## TCTN2 Tectonic-2 in Homo sapiens [Q96GX1]

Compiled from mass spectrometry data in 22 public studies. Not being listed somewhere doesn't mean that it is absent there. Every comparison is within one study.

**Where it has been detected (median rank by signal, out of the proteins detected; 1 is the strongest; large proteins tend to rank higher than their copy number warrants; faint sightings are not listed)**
IMR-90 cells — rank 1300 of 8100 (1 study)
temporal artery — rank 1600 of 4200 (1 study)
articular chondrocytes — rank 3800 of 7200 (1 study)
cerebral organoids — rank 4700 of 7800 (1 study)
iPSC-derived neural cells — rank 5000 of 8300 (1 study)
synovial membrane — rank 4800 of 7000 (1 study)
iPSC-derived neuronal cells — rank 5100 of 7600 (1 study)
KYSE-270 cells — rank 5700 of 8300 (1 study)
iPSC-derived cardiomyocytes — rank 7000 of 11000 (1 study)

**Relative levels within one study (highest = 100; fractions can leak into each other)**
biliary tract cancer cell lines 100, autonomic ganglia cancer cell lines 60, soft tissue cancer cell lines 46, urinary tract cancer cells 44, down to haematopoietic and lymphoid cancer cell lines 18
CAL-51 cells 100, HCC1143 cells 87, HCC38 cells 78, MCF7 cells 65, down to HCC1419 cells 34
MHH-CALL-2 cells 100, NALM-16 cells 90, MOLT-14 cells 78, RPMI-8402 cells 70, down to HAL-01 cells 16
fractions of MDA-MB-231 cells: large extracellular vesicles 100, motile vesicles 12, blebbisomes 4, small extracellular vesicles 2

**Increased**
embryoid body differentiation vs undifferentiated stem cells [embryoid bodies differentiated from human H9 embryonic stem cells vs human H9 embryonic stem cells]: 1.5-fold (n=3)
miR-34a vs negative control siRNA [human HEK293T cells]: 1.5-fold (n=5)
abasic-modified miR-34a vs negative control siRNA [human HEK293T cells]: 1.4-fold (n=5)
day 3 vs day 0 of neuronal induction, 2D culture [human ReNcell neural stem cells differentiated into neurons]: 1.6-fold (n=2)
day 8 vs day 0 of neuronal induction, 2D culture [human ReNcell neural stem cells differentiated into neurons]: 1.7-fold (n=2)
day 8 vs day 0 of neuronal induction, 3D culture [human ReNcell neural stem cells differentiated into neurons]: 1.4-fold (n=2)
day 18 vs day 0 of neuronal induction, 3D culture [human ReNcell neural stem cells differentiated into neurons]: 1.4-fold (n=2)
differentiation for 10 days vs undifferentiated, wild type [human SH-SY5Y neuroblastoma cells]: 2.2-fold (n=3)

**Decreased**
p53 signature vs FOXJ1-negative epithelium [laser-microdissected epithelial cells from human fallopian tube lesions and high-grade serous carcinoma]: 1.8-fold (n=5)
invasive carcinoma vs FOXJ1-negative epithelium [laser-microdissected epithelial cells from human fallopian tube lesions and high-grade serous carcinoma]: 1.8-fold (n=6)
induced hepatocytes vs iPSCs, both control [induced hepatocytes differentiated from human iPSCs in culture vs human induced pluripotent stem cells]: quantified only in iPSC control (n=5)
Ngn2-induced neurons (18 days) vs hiPSCs [human hiPSC-derived Ngn2-induced neurons vs human hiPSCs]: 2.9-fold (n=2)

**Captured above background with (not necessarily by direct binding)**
biotinylated glycoproteins vs non-biotinylated background, parental cells [cell surface of human 293T cells]: quantified only in PAR surface (n=4)
biotinylated glycoproteins vs non-biotinylated background, TECPR2 mutant cells [cell surface of human 293T cells]: quantified only in MUT surface (n=4)

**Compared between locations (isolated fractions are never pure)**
FOXJ1-positive vs FOXJ1-negative epithelium [laser-microdissected epithelial cells from human fallopian tube lesions and high-grade serous carcinoma]: 2.8-fold higher (n=25)
MoVes vs small EVs [extracellular vesicles from human MDA-MB-231 breast cancer cells]: 4.8-fold higher (n=3)
nucleus vs cytosol [human neural stem cells]: 1.8-fold higher (n=4)